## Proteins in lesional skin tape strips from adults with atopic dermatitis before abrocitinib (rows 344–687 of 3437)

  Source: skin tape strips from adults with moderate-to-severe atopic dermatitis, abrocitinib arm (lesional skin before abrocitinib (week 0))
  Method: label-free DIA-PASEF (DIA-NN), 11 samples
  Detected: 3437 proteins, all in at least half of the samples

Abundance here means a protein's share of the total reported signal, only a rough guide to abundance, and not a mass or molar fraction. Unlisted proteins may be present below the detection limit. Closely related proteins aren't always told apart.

Gene	Protein name	Share (%)	Found in
AGA	N(4)-(beta-N-acetylglucosaminyl)-L-asparaginase	0.034	11/11
DDOST	Dolichyl-diphosphooligosaccharide--protein glycosyltransferase 48 kDa subunit	0.034	11/11
C4BPA	C4b-binding protein alpha chain	0.034	11/11
VDAC2	Non-selective voltage-gated ion channel VDAC2	0.034	11/11
VPS35	Vacuolar protein sorting-associated protein 35	0.034	11/11
AMBP	Protein AMBP	0.034	11/11
S100A4	Protein S100-A4	0.034	11/11
CREG1	Protein CREG1	0.034	11/11
RPL18	Large ribosomal subunit protein eL18	0.034	11/11
PABPC1	Polyadenylate-binding protein 1	0.034	11/11
NACA	Nascent polypeptide-associated complex subunit alpha, muscle-specific form	0.034	11/11
MVP	Major vault protein	0.034	11/11
RPS18	Small ribosomal subunit protein uS13	0.033	11/11
YOD1	Ubiquitin thioesterase OTU1	0.033	11/11
HSD17B4	Peroxisomal multifunctional enzyme type 2	0.033	11/11
RPN1	Dolichyl-diphosphooligosaccharide--protein glycosyltransferase subunit 1	0.033	11/11
CCT8	T-complex protein 1 subunit theta	0.033	11/11
RPS5	Small ribosomal subunit protein uS7	0.032	11/11
GC	Vitamin D-binding protein	0.032	11/11
DMKN	Dermokine	0.032	11/11
ALOXE3	Hydroperoxide isomerase ALOXE3	0.032	11/11
RPL7	Large ribosomal subunit protein uL30	0.032	11/11
KLK8	Kallikrein-8	0.032	11/11
GLO1	Lactoylglutathione lyase	0.032	11/11
HNRNPH2	Heterogeneous nuclear ribonucleoprotein H2	0.032	11/11
RAP1B	Ras-related protein Rap-1b	0.032	11/11
APOB	Apolipoprotein B-100	0.031	11/11
CCT5	T-complex protein 1 subunit epsilon	0.031	11/11
IMPA2	Inositol monophosphatase 2	0.031	11/11
HSPE1	10 kDa heat shock protein, mitochondrial	0.031	11/11
NUDT5	ADP-sugar pyrophosphatase	0.031	11/11
F2	Prothrombin	0.031	11/11
CLIC3	Chloride intracellular channel protein 3	0.03	11/11
DCXR	L-xylulose reductase	0.03	11/11
FASN	Fatty acid synthase	0.03	11/11
ERP29	Endoplasmic reticulum resident protein 29	0.03	11/11
HSPA2	Heat shock-related 70 kDa protein 2	0.03	11/11
SERPINB13	Serpin B13	0.03	11/11
NAPA	Alpha-soluble NSF attachment protein	0.03	11/11
HARS1	Histidine--tRNA ligase, cytoplasmic	0.029	11/11
PSMA2	Proteasome subunit alpha type-2	0.029	11/11
QPCT	Glutaminyl-peptide cyclotransferase	0.029	11/11
CPNE3	Copine-3	0.029	11/11
CLIC1	Chloride intracellular channel protein 1	0.029	11/11
RPS4X	Small ribosomal subunit protein eS4, X isoform	0.029	11/11
MGST2	Microsomal glutathione S-transferase 2	0.029	10/11
TMED9	Transmembrane emp24 domain-containing protein 9	0.029	11/11
RAB6A	Ras-related protein Rab-6A	0.029	11/11
QSOX1	Sulfhydryl oxidase 1	0.029	11/11
CHI3L1	Chitinase-3-like protein 1	0.029	11/11
NEU2	Sialidase-2	0.028	11/11
GCA	Grancalcin	0.028	11/11
LORICRIN	Loricrin	0.028	11/11
TUBA1A	Tubulin alpha-1A chain	0.028	11/11
OTUB1	Ubiquitin thioesterase OTUB1	0.028	11/11
EIF4H	Eukaryotic translation initiation factor 4H	0.028	11/11
RPS28	Small ribosomal subunit protein eS28	0.028	11/11
S100P	Protein S100-P	0.028	11/11
GLTP	Glycolipid transfer protein	0.028	11/11
RAB1B	Ras-related protein Rab-1B	0.027	10/11
PSMD6	26S proteasome non-ATPase regulatory subunit 6	0.027	11/11
TUBB6	Tubulin beta-6 chain	0.027	11/11
FN1	Fibronectin	0.027	11/11
PSMB4	Proteasome subunit beta type-4	0.027	11/11
APOA4	Apolipoprotein A-IV	0.027	11/11
RPL7A	Large ribosomal subunit protein eL8	0.027	11/11
IGHV5-51	Immunoglobulin heavy variable 5-51	0.027	11/11
KLK10	Kallikrein-10	0.027	11/11
HIP1R	Huntingtin-interacting protein 1-related protein	0.027	11/11
CFB	Complement factor B	0.027	11/11
PSMB2	Proteasome subunit beta type-2	0.027	11/11
DUSP23	Dual specificity protein phosphatase 23	0.026	10/11
HBD	Hemoglobin subunit delta	0.026	11/11
SUB1	Activated RNA polymerase II transcriptional coactivator p15	0.026	11/11
HNRNPC	Heterogeneous nuclear ribonucleoproteins C1/C2	0.026	11/11
RAB2A	Ras-related protein Rab-2A	0.026	11/11
YWHAQ	14-3-3 protein theta	0.026	11/11
CALR	Calreticulin	0.026	11/11
YWHAB	14-3-3 protein beta/alpha	0.026	11/11
C11orf54	Ester hydrolase C11orf54	0.026	11/11
RPS14	Small ribosomal subunit protein uS11	0.026	11/11
SET	Protein SET	0.026	11/11
ARPC3	Actin-related protein 2/3 complex subunit 3	0.026	11/11
PSMC3	26S proteasome regulatory subunit 6A	0.026	11/11
DAD1	Dolichyl-diphosphooligosaccharide--protein glycosyltransferase subunit DAD1	0.026	11/11
IGHG3	Immunoglobulin heavy constant gamma 3	0.025	11/11
HNRNPA2B1	Heterogeneous nuclear ribonucleoproteins A2/B1	0.025	11/11
TKT	Transketolase	0.025	11/11
NME2P1	Putative nucleoside diphosphate kinase	0.025	11/11
RAB35	Ras-related protein Rab-35	0.025	11/11
SSR4	Translocon-associated protein subunit delta	0.025	11/11
FBL	rRNA 2'-O-methyltransferase fibrillarin	0.025	11/11
SERPINA3	Alpha-1-antichymotrypsin	0.025	11/11
PGLS	6-phosphogluconolactonase	0.025	11/11
SDCBP2	Syntenin-2	0.025	11/11
SERPINB1	Leukocyte elastase inhibitor	0.025	11/11
ARL8B	ADP-ribosylation factor-like protein 8B	0.025	11/11
UBR5	E3 ubiquitin-protein ligase UBR5	0.025	9/11
CTSV	Cathepsin L2	0.025	11/11
HNRNPM	Heterogeneous nuclear ribonucleoprotein M	0.025	11/11
PSMA3	Proteasome subunit alpha type-3	0.025	11/11
HNRNPU	Heterogeneous nuclear ribonucleoprotein U	0.025	11/11
DNM2	Dynamin-2	0.024	11/11
PGM2	Phosphopentomutase	0.024	11/11
GDPD3	Lysophospholipase D GDPD3	0.024	11/11
G6PD	Glucose-6-phosphate 1-dehydrogenase	0.024	11/11
DYNLL2	Dynein light chain 2, cytoplasmic	0.024	11/11
RBP4	Retinol-binding protein 4	0.024	11/11
CTSG	Cathepsin G	0.024	11/11
PLA2G4E	Cytosolic phospholipase A2 epsilon	0.024	11/11
PHB1	Prohibitin 1	0.024	11/11
VPS4B	Vacuolar protein sorting-associated protein 4B	0.024	11/11
CTTN	Src substrate cortactin	0.024	11/11
PAICS	Bifunctional phosphoribosylaminoimidazole carboxylase/phosphoribosylaminoimidazole succinocarboxamide synthetase	0.024	11/11
ATP6V1B2	V-type proton ATPase subunit B, brain isoform	0.024	11/11
RPLP0	Large ribosomal subunit protein uL10	0.024	11/11
RAB18	Ras-related protein Rab-18	0.024	11/11
MANF	Mesencephalic astrocyte-derived neurotrophic factor	0.024	11/11
AGT	Angiotensinogen	0.024	11/11
CCT3	T-complex protein 1 subunit gamma	0.024	11/11
RPL13A	Large ribosomal subunit protein uL13	0.024	11/11
DSG3	Desmoglein-3	0.024	11/11
PSMD14	26S proteasome non-ATPase regulatory subunit 14	0.023	11/11
GNB2	Guanine nucleotide-binding protein G(I)/G(S)/G(T) subunit beta-2	0.023	11/11
PLA2G4B	Cytosolic phospholipase A2 beta	0.023	11/11
RPL3	Large ribosomal subunit protein uL3	0.023	11/11
PFKFB3	6-phosphofructo-2-kinase/fructose-2,6-bisphosphatase 3	0.023	11/11
PPP1CA	Serine/threonine-protein phosphatase PP1-alpha catalytic subunit	0.023	11/11
TPM4	Tropomyosin alpha-4 chain	0.023	11/11
SCPEP1	Retinoid-inducible serine carboxypeptidase	0.023	11/11
RAB25	Ras-related protein Rab-25	0.023	11/11
RPS3A	Small ribosomal subunit protein eS1	0.023	11/11
RPL27	Large ribosomal subunit protein eL27	0.023	11/11
UBA1	Ubiquitin-like modifier-activating enzyme 1	0.023	11/11
EPS8L1	Epidermal growth factor receptor kinase substrate 8-like protein 1	0.023	11/11
RPL13	Large ribosomal subunit protein eL13	0.023	11/11
TCP1	T-complex protein 1 subunit alpha	0.023	11/11
CYCS	Cytochrome c	0.022	11/11
UFD1	Ubiquitin recognition factor in ER-associated degradation protein 1	0.022	11/11
TMOD3	Tropomodulin-3	0.022	11/11
PDCD6IP	Programmed cell death 6-interacting protein	0.022	11/11
USP5	Ubiquitin carboxyl-terminal hydrolase 5	0.022	11/11
SOD2	Superoxide dismutase [Mn], mitochondrial	0.022	11/11
CD44	CD44 antigen	0.022	11/11
ANXA3	Annexin A3	0.022	11/11
APCS	Serum amyloid P-component	0.022	11/11
S100A11	Protein S100-A11	0.022	11/11
PSMB5	Proteasome subunit beta type-5	0.022	11/11
CSNK1A1	Casein kinase I isoform alpha	0.022	11/11
HNRNPA3	Heterogeneous nuclear ribonucleoprotein A3	0.022	10/11
TAPBP	Tapasin	0.022	11/11
ETF1	Eukaryotic peptide chain release factor subunit 1	0.022	11/11
ATIC	Bifunctional purine biosynthesis protein ATIC	0.022	11/11
ALDH7A1	Alpha-aminoadipic semialdehyde dehydrogenase	0.022	11/11
KLK5	Kallikrein-5	0.022	11/11
ABCA12	Glucosylceramide transporter ABCA12	0.022	11/11
LRG1	Leucine-rich alpha-2-glycoprotein	0.022	11/11
KPNA6	Importin subunit alpha-7	0.022	10/11
COPB2	Coatomer subunit beta'	0.021	11/11
TOLLIP	Toll-interacting protein	0.021	11/11
DDX6	Probable ATP-dependent RNA helicase DDX6	0.021	11/11
GOT1	Aspartate aminotransferase, cytoplasmic	0.021	11/11
LAMP1	Lysosome-associated membrane glycoprotein 1	0.021	11/11
RPL14	Large ribosomal subunit protein eL14	0.021	11/11
TUBB2A	Tubulin beta-2A chain	0.021	11/11
SDR16C5	Epidermal retinol dehydrogenase 2	0.021	11/11
GLRX	Glutaredoxin-1	0.021	11/11
ARPC1A	Actin-related protein 2/3 complex subunit 1A	0.021	11/11
SNRPE	Small nuclear ribonucleoprotein E	0.021	11/11
TMEM109	Voltage-gated monoatomic cation channel TMEM109	0.021	11/11
PRPF3	U4/U6 small nuclear ribonucleoprotein Prp3	0.021	10/11
SYNCRIP	Heterogeneous nuclear ribonucleoprotein Q	0.021	11/11
EIF2S3	Eukaryotic translation initiation factor 2 subunit 3	0.021	11/11
SERPINC1	Antithrombin-III	0.021	11/11
RPL18A	Large ribosomal subunit protein eL20	0.021	11/11
PSMD7	26S proteasome non-ATPase regulatory subunit 7	0.021	11/11
CAPNS1	Calpain small subunit 1	0.021	11/11
PGD	6-phosphogluconate dehydrogenase, decarboxylating	0.02	11/11
EHD1	EH domain-containing protein 1	0.02	11/11
MAPK13	Mitogen-activated protein kinase 13	0.02	11/11
GFUS	GDP-L-fucose synthase	0.02	11/11
CAMK2D	Calcium/calmodulin-dependent protein kinase type II subunit delta	0.02	11/11
MMP9	Matrix metalloproteinase-9	0.02	11/11
APRT	Adenine phosphoribosyltransferase	0.02	11/11
ATP6V1A	V-type proton ATPase catalytic subunit A	0.02	11/11
PSMC2	26S proteasome regulatory subunit 7	0.02	11/11
GOT2	Aspartate aminotransferase, mitochondrial	0.02	11/11
HLA-A	HLA class I histocompatibility antigen, A alpha chain	0.02	11/11
CANX	Calnexin	0.02	11/11
SSR1	Translocon-associated protein subunit alpha	0.02	11/11
GLOD4	Glyoxalase domain-containing protein 4	0.02	11/11
RRBP1	Ribosome-binding protein 1	0.02	11/11
GLUL	Glutamine synthetase	0.02	11/11
STIP1	Stress-induced-phosphoprotein 1	0.02	11/11
ATP5MG	ATP synthase F(0) complex subunit g, mitochondrial	0.02	11/11
LTA4H	Leukotriene A-4 hydrolase	0.02	11/11
APEH	Acylamino-acid-releasing enzyme	0.02	11/11
ARHGDIA	Rho GDP-dissociation inhibitor 1	0.02	10/11
CKAP4	Cytoskeleton-associated protein 4	0.02	11/11
PPP2R1A	Serine/threonine-protein phosphatase 2A 65 kDa regulatory subunit A alpha isoform	0.02	11/11
ALDH3A1	Aldehyde dehydrogenase, dimeric NADP-preferring	0.02	10/11
GSS	Glutathione synthetase	0.02	11/11
PITHD1	PITH domain-containing protein 1	0.02	11/11
AHNAK2	Protein AHNAK2	0.019	11/11
NDRG2	Protein NDRG2	0.019	11/11
GMFB	Glia maturation factor beta	0.019	10/11
APOH	Beta-2-glycoprotein 1	0.019	11/11
ILF2	Interleukin enhancer-binding factor 2	0.019	11/11
CERS3	Ceramide synthase 3	0.019	11/11
RPL23	Large ribosomal subunit protein uL14	0.019	11/11
IL18	Interleukin-18	0.019	11/11
SCARB2	Lysosome membrane protein 2	0.019	11/11
CS	Citrate synthase, mitochondrial	0.019	11/11
RAD23B	UV excision repair protein RAD23 homolog B	0.019	11/11
NCSTN	Nicastrin	0.019	11/11
VWA5A	von Willebrand factor A domain-containing protein 5A	0.019	11/11
PYCARD	Apoptosis-associated speck-like protein containing a CARD	0.019	11/11
PRDX5	Peroxiredoxin-5, mitochondrial	0.019	11/11
XRCC5	X-ray repair cross-complementing protein 5	0.019	11/11
SEC61B	Protein transport protein Sec61 subunit beta	0.019	11/11
ATP6V0D1	V-type proton ATPase subunit d 1	0.018	11/11
COPA	Coatomer subunit alpha	0.018	11/11
SYNGR2	Synaptogyrin-2	0.018	11/11
PTGES	Prostaglandin E synthase	0.018	11/11
HNRNPK	Heterogeneous nuclear ribonucleoprotein K	0.018	11/11
RNASE7	Ribonuclease 7	0.018	11/11
ACP7	Acid phosphatase type 7	0.018	11/11
RPS13	Small ribosomal subunit protein uS15	0.018	11/11
ENDOU	Uridylate-specific endoribonuclease	0.018	11/11
PDLIM1	PDZ and LIM domain protein 1	0.018	11/11
EIF3CL/EIF3C	Eukaryotic translation initiation factor 3 subunit C-like protein	0.018	11/11
SERPINB6	Serpin B6	0.018	11/11
AHSG	Alpha-2-HS-glycoprotein	0.018	11/11
PCYOX1	Prenylcysteine oxidase 1	0.018	11/11
CLU	Clusterin	0.018	11/11
PRCP	Lysosomal Pro-X carboxypeptidase	0.018	11/11
DARS1	Aspartate--tRNA ligase, cytoplasmic	0.018	11/11
SAR1A	Small COPII coat GTPase SAR1A	0.018	11/11
PSMB7	Proteasome subunit beta type-7	0.018	11/11
VSNL1	Visinin-like protein 1	0.018	10/11
CRABP2	Cellular retinoic acid-binding protein 2	0.018	11/11
HSPA9	Stress-70 protein, mitochondrial	0.018	11/11
PFKL	ATP-dependent 6-phosphofructokinase, liver type	0.018	11/11
PITPNB	Phosphatidylinositol transfer protein beta isoform	0.017	11/11
PA2G4	Proliferation-associated protein 2G4	0.017	11/11
EIF5A	Eukaryotic translation initiation factor 5A-1	0.017	11/11
UPF2	Regulator of nonsense transcripts 2	0.017	11/11
ARF6	ADP-ribosylation factor 6	0.017	11/11
TMEM43	Transmembrane protein 43	0.017	11/11
GET3	ATPase GET3	0.017	11/11
XRCC6	X-ray repair cross-complementing protein 6	0.017	11/11
FKBP1A	Peptidyl-prolyl cis-trans isomerase FKBP1A	0.017	11/11
SPTAN1	Spectrin alpha chain, non-erythrocytic 1	0.017	11/11
HYOU1	Hypoxia up-regulated protein 1	0.017	11/11
DDT	D-dopachrome decarboxylase	0.017	11/11
PYGL	Glycogen phosphorylase, liver form	0.017	11/11
ACTN1	Alpha-actinin-1	0.017	11/11
PTGES3	Prostaglandin E synthase 3	0.017	10/11
SEC11A	Signal peptidase complex catalytic subunit SEC11A	0.017	11/11
TPM1	Tropomyosin alpha-1 chain	0.017	9/11
HLA-DRA	HLA class II histocompatibility antigen, DR alpha chain	0.017	11/11
RUVBL2	RuvB-like 2	0.017	11/11
CCT4	T-complex protein 1 subunit delta	0.017	11/11
SPTBN2	Spectrin beta chain, non-erythrocytic 2	0.017	11/11
NARS1	Asparagine--tRNA ligase, cytoplasmic	0.017	11/11
SRSF1	Serine/arginine-rich splicing factor 1	0.017	11/11
HTATIP2	Protein HTATIP2	0.017	11/11
NIT2	Omega-amidase NIT2	0.017	11/11
CD5L	CD5 antigen-like	0.017	11/11
ITIH4	Inter-alpha-trypsin inhibitor heavy chain H4	0.017	11/11
UBE2V1	Ubiquitin-conjugating enzyme E2 variant 1	0.017	11/11
ALAD	Delta-aminolevulinic acid dehydratase	0.017	11/11
S100A7A	Protein S100-A7A	0.017	11/11
LGALSL	Galectin-related protein	0.016	11/11
NLRP10	NACHT, LRR and PYD domains-containing protein 10	0.016	11/11
KRT32	Keratin, type I cuticular Ha2	0.016	10/11
RPL10	Large ribosomal subunit protein uL16	0.016	11/11
CAPZA2	F-actin-capping protein subunit alpha-2	0.016	11/11
RPL36	Large ribosomal subunit protein eL36	0.016	10/11
TLN1	Talin-1	0.016	11/11
A1BG	Alpha-1B-glycoprotein	0.016	11/11
DPP7	Dipeptidyl peptidase 2	0.016	11/11
PLCXD1	PI-PLC X domain-containing protein 1	0.016	11/11
HM13	Signal peptide peptidase	0.016	11/11
GRN	Progranulin	0.016	11/11
NAGK	N-acetyl-D-glucosamine kinase	0.016	11/11
APOE	Apolipoprotein E	0.016	11/11
APOC1	Apolipoprotein C-I	0.016	11/11
AP2B1	AP-2 complex subunit beta	0.016	11/11
CAND1	Cullin-associated NEDD8-dissociated protein 1	0.016	11/11
GSDMC	Gasdermin-C	0.016	11/11
BCAP31	B-cell receptor-associated protein 31	0.016	11/11
PPA1	Inorganic pyrophosphatase	0.016	11/11
C1QC	Complement C1q subcomponent subunit C	0.016	11/11
DHX9	ATP-dependent RNA helicase A	0.016	11/11
PAFAH1B1	Platelet-activating factor acetylhydrolase IB subunit beta	0.016	11/11
TMEM33	Transmembrane protein 33	0.016	11/11
EIF4G1	Eukaryotic translation initiation factor 4 gamma 1	0.016	11/11
GMPPB	Mannose-1-phosphate guanylyltransferase catalytic subunit beta	0.016	11/11
TGM5	Protein-glutamine gamma-glutamyltransferase 5	0.016	11/11
KLK11	Kallikrein-11	0.016	10/11
PHB2	Prohibitin-2	0.016	11/11
ALDH3A2	Aldehyde dehydrogenase family 3 member A2	0.016	11/11
UBE2N	Ubiquitin-conjugating enzyme E2 N	0.016	11/11
IL37	Interleukin-37	0.016	11/11
EIF2S1	Eukaryotic translation initiation factor 2 subunit 1	0.016	11/11
RTN3	Reticulon-3	0.015	11/11
ANXA9	Annexin A9	0.015	11/11
DLST	Dihydrolipoyllysine-residue succinyltransferase component of 2-oxoglutarate dehydrogenase complex, mitochondrial	0.015	11/11
BLVRB	Flavin reductase (NADPH)	0.015	11/11
CMPK1	UMP-CMP kinase	0.015	11/11
IMPDH2	Inosine-5'-monophosphate dehydrogenase 2	0.015	11/11
SLC25A3	Solute carrier family 25 member 3	0.015	11/11
RAB3D	Ras-related protein Rab-3D	0.015	11/11
SLPI	Antileukoproteinase	0.015	11/11
SARS1	Serine--tRNA ligase, cytoplasmic	0.015	11/11
CBR1	Carbonyl reductase [NADPH] 1	0.015	11/11
RDH12	Retinol dehydrogenase 12	0.015	11/11
PDIA6	Protein disulfide-isomerase A6	0.015	11/11
ACADVL	Very long-chain specific acyl-CoA dehydrogenase, mitochondrial	0.015	11/11
AKR1B10	Aldo-keto reductase family 1 member B10	0.015	11/11
ERP44	Endoplasmic reticulum resident protein 44	0.015	11/11
MAPK1	Mitogen-activated protein kinase 1	0.015	11/11
HSPA4	Heat shock 70 kDa protein 4	0.015	11/11
SRM	Spermidine synthase	0.015	11/11
EIF4E	Eukaryotic translation initiation factor 4E	0.015	11/11
IGHV3-7	Immunoglobulin heavy variable 3-7	0.015	11/11
PSMA5	Proteasome subunit alpha type-5	0.015	11/11
CHI3L2	Chitinase-3-like protein 2	0.015	11/11
GET4	Golgi to ER traffic protein 4 homolog	0.015	11/11
SRSF7	Serine/arginine-rich splicing factor 7	0.015	11/11
CCT7	T-complex protein 1 subunit eta	0.015	11/11
HADHB	Trifunctional enzyme subunit beta, mitochondrial	0.015	11/11
ACP3	Prostatic acid phosphatase	0.015	11/11
AP1M2	AP-1 complex subunit mu-2	0.015	11/11
ANXA11	Annexin A11	0.015	11/11
NSUN2	RNA cytosine C(5)-methyltransferase NSUN2	0.015	10/11
ARL1	ADP-ribosylation factor-like protein 1	0.015	11/11
CARMIL1	F-actin-uncapping protein LRRC16A	0.015	11/11
RPL26	Large ribosomal subunit protein uL24	0.015	11/11
TM9SF3	Transmembrane 9 superfamily member 3	0.015	11/11
KRT79	Keratin, type II cytoskeletal 79	0.015	11/11
SFPQ	Splicing factor, proline- and glutamine-rich	0.015	11/11
EIF3B	Eukaryotic translation initiation factor 3 subunit B	0.015	11/11